# SCAMP3 (Secretory carrier-associated membrane protein), Chlorocebus sabaeus

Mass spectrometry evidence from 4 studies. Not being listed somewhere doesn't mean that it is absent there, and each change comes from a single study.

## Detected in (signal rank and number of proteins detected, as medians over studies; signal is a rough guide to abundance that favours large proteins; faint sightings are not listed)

- COS-7 cells [rank 1400 of 7900 (1 study)]
- Vero E6 cells (Chlorocebus sabaeus with Severe acute respiratory syndrome coronavirus 2) [rank 1300 of 4400 (3 studies, 560 to 4000)]
- Vero E6 cells [rank 2500 of 5100 (2 studies, 870 to 4200)]